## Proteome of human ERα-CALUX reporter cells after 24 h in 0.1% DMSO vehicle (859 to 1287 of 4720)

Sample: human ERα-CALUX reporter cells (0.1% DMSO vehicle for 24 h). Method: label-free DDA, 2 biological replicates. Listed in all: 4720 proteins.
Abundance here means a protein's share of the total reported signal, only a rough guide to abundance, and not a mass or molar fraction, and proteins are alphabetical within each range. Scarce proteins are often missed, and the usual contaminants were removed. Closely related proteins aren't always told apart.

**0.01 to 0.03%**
- ACAT2, Acetyl-CoA acetyltransferase, cytosolic
- ACO1, Cytoplasmic aconitate hydratase
- ACOT7, Cytosolic acyl coenzyme A thioester hydrolase
- ACOX1, Peroxisomal acyl-coenzyme A oxidase 1
- ACTR3, Actin-related protein 3
- ADD3, Gamma-adducin
- ADH5, Alcohol dehydrogenase class-3
- AFDN, Afadin
- AIFM1, Apoptosis-inducing factor 1, mitochondrial
- AIMP2, Aminoacyl tRNA synthase complex-interacting multifunctional protein 2
- ALDH2, Aldehyde dehydrogenase, mitochondrial
- ALDH9A1, 4-trimethylaminobutyraldehyde dehydrogenase
- ANP32B, Acidic leucine-rich nuclear phosphoprotein 32 family member B
- ANP32E, Acidic leucine-rich nuclear phosphoprotein 32 family member E
- ANXA11, Annexin A11
- ANXA7, Annexin A7
- ARF4, ADP-ribosylation factor 4
- ARF6, ADP-ribosylation factor 6
- ARPC2, Actin-related protein 2/3 complex subunit 2
- ATAD3A/ATAD3B, ATPase family AAA domain-containing protein 3A
- ATP1B1, Sodium/potassium-transporting ATPase subunit beta-1
- ATP5F1C, ATP synthase F(1) complex subunit gamma, mitochondrial
- ATP5F1D, ATP synthase F(1) complex subunit delta, mitochondrial
- ATP5MG, ATP synthase F(0) complex subunit g, mitochondrial
- ATP5MK, ATP synthase F(0) complex subunit k, mitochondrial
- ATP6V1A, V-type proton ATPase catalytic subunit A
- BAG6, Large proline-rich protein BAG6
- BAIAP2, BAR/IMD domain-containing adapter protein 2
- BANF1, Barrier-to-autointegration factor
- BAX, Apoptosis regulator BAX
- BAZ1B, Tyrosine-protein kinase BAZ1B
- BCAS2, Pre-mRNA-splicing factor SPF27
- BSG, Basigin
- BTF3L4, Transcription factor BTF3 homolog 4
- BZW1, eIF5-mimic protein 2
- CALB2, Calretinin
- CDC37, Hsp90 co-chaperone Cdc37
- CDC42, Cell division control protein 42 homolog
- CLPTM1, Putative lipid scramblase CLPTM1
- COPE, Coatomer subunit epsilon
- CORO1C, Coronin-1C
- COX20, Cytochrome c oxidase assembly protein COX20, mitochondrial
- CPOX, Oxygen-dependent coproporphyrinogen-III oxidase, mitochondrial
- CPSF6, Cleavage and polyadenylation specificity factor subunit 6
- CSNK2A1/CSNK2A3, Casein kinase II subunit alpha
- CSNK2A2, Casein kinase II subunit alpha'
- CSTB, Cystatin-B
- CTSD, Cathepsin D
- CUL9, Cullin-9
- CYB5A, Cytochrome b5
- CYCS, Cytochrome c
- DAG1, Dystroglycan 1
- DBNL, Drebrin-like protein
- DDOST, Dolichyl-diphosphooligosaccharide--protein glycosyltransferase 48 kDa subunit
- DDX19A, ATP-dependent RNA helicase DDX19A
- DDX23, Probable ATP-dependent RNA helicase DDX23
- DDX42, ATP-dependent RNA helicase DDX42
- DECR1, 2,4-dienoyl-CoA reductase [(3E)-enoyl-CoA-producing], mitochondrial
- DEK, Protein DEK
- DKC1, H/ACA ribonucleoprotein complex subunit DKC1
- DLD, Dihydrolipoyl dehydrogenase, mitochondrial
- DNAJC8, DnaJ homolog subfamily C member 8
- DNMT1, DNA (cytosine-5)-methyltransferase 1
- DPP3, Dipeptidyl peptidase 3
- DTYMK, Thymidylate kinase
- DUT, Deoxyuridine 5'-triphosphate nucleotidohydrolase, mitochondrial
- DYNC1LI1, Cytoplasmic dynein 1 light intermediate chain 1
- EEA1, Early endosome antigen 1
- EIF1, Eukaryotic translation initiation factor 1
- EIF2AK2, Interferon-induced, double-stranded RNA-activated protein kinase
- EIF3M, Eukaryotic translation initiation factor 3 subunit M
- EIF5, Eukaryotic translation initiation factor 5
- EML4, Echinoderm microtubule-associated protein-like 4
- EPHX1, Epoxide hydrolase 1
- ERC1, ELKS/Rab6-interacting/CAST family member 1
- ERLIN2, Erlin-2
- ETF1, Eukaryotic peptide chain release factor subunit 1
- EWSR1, RNA-binding protein EWS
- FAM120A, Constitutive coactivator of PPAR-gamma-like protein 1
- FAM98A, Protein FAM98A
- FAM98B, Protein FAM98B
- FDPS, Farnesyl pyrophosphate synthase
- FKBP2, Peptidyl-prolyl cis-trans isomerase FKBP2
- FKBP5, Peptidyl-prolyl cis-trans isomerase FKBP5
- GATAD2B, Transcriptional repressor p66-beta
- GDI1, Rab GDP dissociation inhibitor alpha
- GGH, Gamma-glutamyl hydrolase
- GNAI2, Guanine nucleotide-binding protein G(i) subunit alpha-2
- GOLIM4, Golgi integral membrane protein 4
- GPD2, Glycerol-3-phosphate dehydrogenase, mitochondrial
- GRSF1, G-rich sequence factor 1
- GSR, Glutathione reductase, mitochondrial
- HACD3, Very-long-chain (3R)-3-hydroxyacyl-CoA dehydratase 3
- HDAC2, Histone deacetylase 2
- HDGFL2, Hepatoma-derived growth factor-related protein 2
- HLA-A, HLA class I histocompatibility antigen, A alpha chain
- IDH3B, Isocitrate dehydrogenase [NAD] subunit beta, mitochondrial
- IFI16, Gamma-interferon-inducible protein 16
- IPO9, Importin-9
- JPT2, Jupiter microtubule associated homolog 2
- KIF4A, Chromosome-associated kinesin KIF4A
- KPNA3, Importin subunit alpha-4
- KPNA6/KPNA5, Importin subunit alpha-7
- LARP1, La-related protein 1
- LIN7C, Protein lin-7 homolog C
- LUC7L2/FMC1, Putative RNA-binding protein Luc7-like 2
- LYAR, Cell growth-regulating nucleolar protein
- M6PR, Cation-dependent mannose-6-phosphate receptor
- MAPK1, Mitogen-activated protein kinase 1
- MDC1, Mediator of DNA damage checkpoint protein 1
- MIA3, Transport and Golgi organization protein 1 homolog
- MOGS, Mannosyl-oligosaccharide glucosidase
- MPRIP, Myosin phosphatase Rho-interacting protein
- MSH2, DNA mismatch repair protein Msh2
- MTCH2, Mitochondrial carrier homolog 2
- MTREX, Exosome RNA helicase MTR4
- MYBBP1A, Myb-binding protein 1A
- MYO1B, Unconventional myosin-Ib
- NAMPT, Nicotinamide phosphoribosyltransferase
- NAPA, Alpha-soluble NSF attachment protein
- NAT10, RNA cytidine acetyltransferase
- NCAPG, Condensin complex subunit 3
- NDUFS1, NADH-ubiquinone oxidoreductase 75 kDa subunit, mitochondrial
- NMT1, Glycylpeptide N-tetradecanoyltransferase 1
- NOP2, 28S rRNA (cytosine(4447)-C(5))-methyltransferase
- NUDT1, Oxidized purine nucleoside triphosphate hydrolase
- NUDT21, Cleavage and polyadenylation specificity factor subunit 5
- NUDT5, ADP-sugar pyrophosphatase
- NUP107, Nuclear pore complex protein Nup107
- NUP155, Nuclear pore complex protein Nup155
- NUP50, Nuclear pore complex protein Nup50
- NUP62, Nuclear pore glycoprotein p62
- NUP98, Nuclear pore complex protein Nup98-Nup96
- OPA1, Dynamin-like GTPase OPA1, mitochondrial
- OXCT1, Succinyl-CoA:3-ketoacid coenzyme A transferase 1, mitochondrial
- PAPSS2, Bifunctional 3'-phosphoadenosine 5'-phosphosulfate synthase 2
- PCMT1, Protein-L-isoaspartate(D-aspartate) O-methyltransferase
- PDAP1, 28 kDa heat- and acid-stable phosphoprotein
- PDHA1, Pyruvate dehydrogenase E1 component subunit alpha, somatic form, mitochondrial
- PDLIM5, PDZ and LIM domain protein 5
- PDS5B, Sister chromatid cohesion protein PDS5 homolog B
- PELP1, Proline-, glutamic acid- and leucine-rich protein 1
- PES1, Pescadillo homolog
- PFAS, Phosphoribosylformylglycinamidine synthase
- PFN2, Profilin-2
- PGAM5, Serine/threonine-protein phosphatase PGAM5, mitochondrial
- PGM2, Phosphopentomutase
- PHC2, Polyhomeotic-like protein 2
- PLOD3, Multifunctional procollagen lysine hydroxylase and glycosyltransferase LH3
- POLR2B, DNA-directed RNA polymerase II subunit RPB2
- POR, NADPH--cytochrome P450 reductase
- PPFIBP1, Liprin-beta-1
- PPIH, Peptidyl-prolyl cis-trans isomerase H
- PPP1CB, Serine/threonine-protein phosphatase PP1-beta catalytic subunit
- PPP1R12A, Protein phosphatase 1 regulatory subunit 12A
- PPP1R13L, RelA-associated inhibitor
- PSAP, Prosaposin
- PSIP1, PC4 and SFRS1-interacting protein
- PSMA4, Proteasome subunit alpha type-4
- PSMB2, Proteasome subunit beta type-2
- PSPC1, Paraspeckle component 1
- PTK7, Inactive tyrosine-protein kinase 7
- RAD21, Double-strand-break repair protein rad21 homolog
- RBM15, RNA-binding protein 15
- RBM39, RNA-binding protein 39
- RBM4, RNA-binding protein 4
- RBM8A, RNA-binding protein 8A
- RCC1, Regulator of chromosome condensation
- RDH11, Retinol dehydrogenase 11
- RECQL, ATP-dependent DNA helicase Q1
- RER1, Protein RER1
- RFC4, Replication factor C subunit 4
- RHOC, Rho-related GTP-binding protein RhoC
- RPL12, Large ribosomal subunit protein uL11
- RPL23, Large ribosomal subunit protein uL14
- RPL24, Large ribosomal subunit protein eL24
- RPL27A, Large ribosomal subunit protein uL15
- RPS23, Small ribosomal subunit protein uS12
- RTRAF, RNA transcription, translation and transport factor protein
- SART1, U4/U6.U5 tri-snRNP-associated protein 1
- SCARB2, Lysosome membrane protein 2
- SDF4, 45 kDa calcium-binding protein
- SDHA, Succinate dehydrogenase [ubiquinone] flavoprotein subunit, mitochondrial
- SEC24C, Protein transport protein Sec24C
- SEC61A1, Protein transport protein Sec61 subunit alpha isoform 1
- SGPL1, Sphingosine-1-phosphate lyase 1
- SLC25A13, Electrogenic aspartate/glutamate antiporter SLC25A13, mitochondrial
- SLC2A1, Solute carrier family 2, facilitated glucose transporter member 1
- SMARCA1, SWI/SNF-related matrix-associated actin-dependent regulator of chromatin subfamily A member 1
- SMARCC2, SWI/SNF complex subunit SMARCC2
- SMARCE1, SWI/SNF-related matrix-associated actin-dependent regulator of chromatin subfamily E member 1
- SMCHD1, Structural maintenance of chromosomes flexible hinge domain-containing protein 1
- SNX2, Sorting nexin-2
- SPCS1, Signal peptidase complex subunit 1
- SRRM1, Serine/arginine repetitive matrix protein 1
- SRSF9, Serine/arginine-rich splicing factor 9
- STAT3, Signal transducer and activator of transcription 3
- SUMO1, Small ubiquitin-related modifier 1
- SUMO2, Small ubiquitin-related modifier 2
- SYMPK, Symplekin
- TCERG1, Transcription elongation regulator 1
- TECR, Very-long-chain enoyl-CoA reductase
- TIMM44, Mitochondrial import inner membrane translocase subunit TIM44
- TIMM50, Mitochondrial import inner membrane translocase subunit TIM50
- TJP2, Tight junction protein 2
- TMEM41B, Transmembrane protein 41B
- TMEM43, Transmembrane protein 43
- TOMM40, Mitochondrial import receptor subunit TOM40 homolog
- TP53BP1, TP53-binding protein 1
- TP53I3, Quinone oxidoreductase PIG3
- TRIM25, E3 ubiquitin/ISG15 ligase TRIM25
- TSPYL5, Testis-specific Y-encoded-like protein 5
- TST, Thiosulfate sulfurtransferase
- TUBA3D/TUBA3C/TUBA3E, Tubulin alpha-3D chain
- TUBA4A, Tubulin alpha-4A chain
- TYMS, Thymidylate synthase
- UAP1, UDP-N-acetylhexosamine pyrophosphorylase
- UBA6, Ubiquitin-like modifier-activating enzyme 6
- UBE2I, SUMO-conjugating enzyme UBC9
- UBE2L3, Ubiquitin-conjugating enzyme E2 L3
- UBQLN2, Ubiquilin-2
- UCHL3, Ubiquitin carboxyl-terminal hydrolase isozyme L3
- USP14, Ubiquitin carboxyl-terminal hydrolase 14
- USP7, Ubiquitin carboxyl-terminal hydrolase 7
- UTRN, Utrophin
- VASP, Vasodilator-stimulated phosphoprotein
- WDR12, Ribosome biogenesis protein WDR12
- WDR43, WD repeat-containing protein 43
- XRN2, 5'-3' exoribonuclease 2
- YLPM1, YLP motif-containing protein 1
- ZC3H11A, Zinc finger CCCH domain-containing protein 11A
- ZC3H14, Zinc finger CCCH domain-containing protein 14

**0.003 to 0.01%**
- ABCD3, ATP-binding cassette sub-family D member 3
- ACAD9, Complex I assembly factor ACAD9, mitochondrial
- ACADM, Medium-chain specific acyl-CoA dehydrogenase, mitochondrial
- ACOT1/ACOT2, Acyl-coenzyme A thioesterase 1
- ADNP, Activity-dependent neuroprotector homeobox protein
- ANLN, Anillin
- ANXA3, Annexin A3
- ANXA4, Annexin A4
- AP1M1, AP-1 complex subunit mu-1
- AP2M1, AP-2 complex subunit mu
- ARFGAP1, ADP-ribosylation factor GTPase-activating protein 1
- ARHGEF40, Rho guanine nucleotide exchange factor 40
- ARPC5, Actin-related protein 2/3 complex subunit 5
- ASS1, Argininosuccinate synthase
- ATAD2, ATPase family AAA domain-containing protein 2
- ATP2B1, Plasma membrane calcium-transporting ATPase 1
- ATP5ME, ATP synthase F(0) complex subunit e, mitochondrial
- BAG3, BAG family molecular chaperone regulator 3
- BLMH, Bleomycin hydrolase
- BMS1, Ribosome biogenesis protein BMS1 homolog
- BOP1, Ribosome biogenesis protein BOP1
- BZW2, eIF5-mimic protein 1
- CAPN2, Calpain-2 catalytic subunit
- CBR1, Carbonyl reductase [NADPH] 1
- CCAR1, Cell division cycle and apoptosis regulator protein 1
- CD9, CD9 antigen
- CEBPZ, CCAAT/enhancer-binding protein zeta
- CFL2, Cofilin-2
- CHLSN, Protein cholesin
- CHMP4B, Charged multivesicular body protein 4b
- CHMP5, Charged multivesicular body protein 5
- CIAPIN1, Anamorsin
- CNN1, Calponin-1
- CNPY2, Protein canopy homolog 2
- COPS3, COP9 signalosome complex subunit 3
- COPS4, COP9 signalosome complex subunit 4
- COPZ1, Coatomer subunit zeta-1
- CORO1B, Coronin-1B
- CPNE3, Copine-3
- CPSF7, Cleavage and polyadenylation specificity factor subunit 7
- CSPG4, Chondroitin sulfate proteoglycan 4
- CSRP1, Cysteine and glycine-rich protein 1
- CSTF3, Cleavage stimulation factor subunit 3
- CWC25, Pre-mRNA-splicing factor CWC25 homolog
- CYC1, Cytochrome c1, heme protein, mitochondrial
- DDX39A, ATP-dependent RNA helicase DDX39A
- DDX46, Probable ATP-dependent RNA helicase DDX46
- DDX50, ATP-dependent RNA helicase DDX50
- DNAJC10, DnaJ homolog subfamily C member 10
- DNM1, Dynamin-1
- DRG1, Developmentally-regulated GTP-binding protein 1
- EBNA1BP2, Probable rRNA-processing protein EBP2
- EDF1, Endothelial differentiation-related factor 1
- ELOB, Elongin-B
- ELOVL5, Very long chain fatty acid elongase 5
- EMC1, ER membrane protein complex subunit 1
- ERH, Enhancer of rudimentary homolog
- FARSA, Phenylalanine--tRNA ligase alpha subunit
- FARSB, Phenylalanine--tRNA ligase beta subunit
- FHL2, Four and a half LIM domains protein 2
- FLOT1, Flotillin-1
- GFUS, GDP-L-fucose synthase
- GIGYF2, GRB10-interacting GYF protein 2
- GMFB, Glia maturation factor beta
- GPKOW, G-patch domain and KOW motifs-containing protein
- GRHPR, Glyoxylate reductase/hydroxypyruvate reductase
- GSPT1, Eukaryotic peptide chain release factor GTP-binding subunit ERF3A
- HBS1L, HBS1-like protein
- HMGB3, High mobility group protein B3
- HSD17B12, Very-long-chain 3-oxoacyl-CoA reductase
- IGF2R, Cation-independent mannose-6-phosphate receptor
- IL18, Interleukin-18
- ILK, Scaffold protein ILK
- IMPA1, Inositol monophosphatase 1
- IPO4, Importin-4
- IST1, IST1 homolog
- ITGB6, Integrin beta-6
- KIF11, Kinesin-like protein KIF11
- KPNA4, Importin subunit alpha-3
- LARP4, La-related protein 4
- LAS1L, Ribosomal biogenesis protein LAS1L
- LMCD1, LIM and cysteine-rich domains protein 1
- LSM5, U6 snRNA-associated Sm-like protein LSm5
- LUC7L3, Luc7-like protein 3
- LUZP1, Leucine zipper protein 1
- MACROH2A2, Core histone macro-H2A.2
- MAT2B, Methionine adenosyltransferase 2 subunit beta
- MPHOSPH10, U3 small nucleolar ribonucleoprotein protein MPP10
- MRPS34, Small ribosomal subunit protein mS34
- MYG1, MYG1 exonuclease
- NAA10, N-alpha-acetyltransferase 10
- NAGK, N-acetyl-D-glucosamine kinase
- NCKAP1, Nck-associated protein 1
- NDC80, Kinetochore protein NDC80 homolog
- NDUFS3, NADH dehydrogenase [ubiquinone] iron-sulfur protein 3, mitochondrial
- NOMO2/NOMO3, BOS complex subunit NOMO2
- NSDHL, Sterol-4-alpha-carboxylate 3-dehydrogenase, decarboxylating
- NUP133, Nuclear pore complex protein Nup133
- OCIAD1, OCIA domain-containing protein 1
- OGDH, 2-oxoglutarate dehydrogenase complex component E1
- PABPN1/BCL2L2, Polyadenylate-binding protein 2
- PACSIN2, Protein kinase C and casein kinase substrate in neurons protein 2
- PAFAH1B2, Platelet-activating factor acetylhydrolase IB subunit alpha2
- PALM2AKAP2, PALM2-AKAP2 fusion protein
- PAPSS1, Bifunctional 3'-phosphoadenosine 5'-phosphosulfate synthase 1
- PCYOX1, Prenylcysteine oxidase 1
- PDXK, Pyridoxal kinase
- PFDN2, Prefoldin subunit 2
- PHPT1, 14 kDa phosphohistidine phosphatase
- PLRG1, Pleiotropic regulator 1
- PNP, Purine nucleoside phosphorylase
- PNPT1, Polyribonucleotide nucleotidyltransferase 1, mitochondrial
- POFUT1, GDP-fucose protein O-fucosyltransferase 1
- POP1, Ribonucleases P/MRP protein subunit POP1
- PPAT, Amidophosphoribosyltransferase
- PPID, Peptidyl-prolyl cis-trans isomerase D
- PPIF, Peptidyl-prolyl cis-trans isomerase F, mitochondrial
- PPME1, Protein phosphatase methylesterase 1
- PPP1R9B, Neurabin-2
- PPP2R5D, Serine/threonine-protein phosphatase 2A 56 kDa regulatory subunit delta isoform
- PPP3CA, Protein phosphatase 3 catalytic subunit alpha
- PRPF40A, Pre-mRNA-processing factor 40 homolog A
- PRRC2A, Protein PRRC2A
- PSAT1, Phosphoserine aminotransferase
- PSMD14, 26S proteasome non-ATPase regulatory subunit 14
- PSMD4, 26S proteasome non-ATPase regulatory subunit 4
- PSMD7, 26S proteasome non-ATPase regulatory subunit 7
- PYGB, Glycogen phosphorylase, brain form
- PYGL, Glycogen phosphorylase, liver form
- QKI, KH domain-containing RNA-binding protein QKI
- RAE1, mRNA export factor RAE1
- RAI14, Ankycorbin
- RBM10, RNA-binding protein 10
- RFC2, Replication factor C subunit 2
- RFC3, Replication factor C subunit 3
- RHOG, Rho-related GTP-binding protein RhoG
- RNPS1, RNA-binding protein with serine-rich domain 1
- RPA2, Replication protein A 32 kDa subunit
- RPL34, Large ribosomal subunit protein eL34
- RRM2, Ribonucleoside-diphosphate reductase subunit M2
- RSU1, Ras suppressor protein 1
- RTN3, Reticulon-3
- S100A6, Protein S100-A6
- SCAMP1, Secretory carrier-associated membrane protein 1
- SCAMP3, Secretory carrier-associated membrane protein 3
- SDHB, Succinate dehydrogenase [ubiquinone] iron-sulfur subunit, mitochondrial
- SEC13, Protein SEC13 homolog
- SEC63, Translocation protein SEC63 homolog
- SEPTIN10, Septin-10
- SF3B5, Splicing factor 3B subunit 5
- SH3KBP1, SH3 domain-containing kinase-binding protein 1
- SLC1A5, Neutral amino acid transporter B(0)
- SLC7A5, Large neutral amino acids transporter small subunit 1
- SLK, STE20-like serine/threonine-protein kinase
- SMAP, Small acidic protein
- SMARCC1, SWI/SNF complex subunit SMARCC1
- SMARCD2, SWI/SNF-related matrix-associated actin-dependent regulator of chromatin subfamily D member 2
- SNRNP40, U5 small nuclear ribonucleoprotein 40 kDa protein
- SNRPD3, Small nuclear ribonucleoprotein Sm D3
- SNRPF, Small nuclear ribonucleoprotein F
- SNX1, Sorting nexin-1
- SOD2, Superoxide dismutase [Mn], mitochondrial
- SP3, Transcription factor Sp3
- SPAG9, C-Jun-amino-terminal kinase-interacting protein 4
- SPCS2, Signal peptidase complex subunit 2
- SRP54, Signal recognition particle subunit SRP54
- STT3A, Dolichyl-diphosphooligosaccharide--protein glycosyltransferase subunit STT3A
- SUMF2, Inactive C-alpha-formylglycine-generating enzyme 2
- SYNE2, Nesprin-2
- TAF15, TATA-binding protein-associated factor 2N
- TBCA, Tubulin-specific chaperone A
- TBL3, Transducin beta-like protein 3
- TBRG4, FAST kinase domain-containing protein 4
- TCF25, Ribosome quality control complex subunit TCF25
- TCOF1, Treacle protein
- TM9SF3, Transmembrane 9 superfamily member 3
- TMEM165, Putative divalent cation/proton antiporter TMEM165
- TMX3, Protein disulfide-isomerase TMX3
- TOM1, Target of Myb1 membrane trafficking protein
- TPP2, Tripeptidyl-peptidase 2
- TRIP10, Cdc42-interacting protein 4
- TRIP12, E3 ubiquitin-protein ligase TRIP12
- U2SURP, U2 snRNP-associated SURP motif-containing protein
- UBAP2, Ubiquitin-associated protein 2
- UBE2N/UBE2NL, Ubiquitin-conjugating enzyme E2 N
- UFD1, Ubiquitin recognition factor in ER-associated degradation protein 1
- UQCRB, Cytochrome b-c1 complex subunit 7
- USP39, Ubiquitin carboxyl-terminal hydrolase 39
- USP9X, Ubiquitin carboxyl-terminal hydrolase 9X
- UTP14A, U3 small nucleolar RNA-associated protein 14 homolog A
- UTP18, U3 small nucleolar RNA-associated protein 18 homolog
- VAMP3, Vesicle-associated membrane protein 3
- WBP11, WW domain-binding protein 11
- WDR5, WD repeat-containing protein 5
- WFS1, Wolframin
- ZC3H4, Zinc finger CCCH domain-containing protein 4
- ZNF207, BUB3-interacting and GLEBS motif-containing protein ZNF207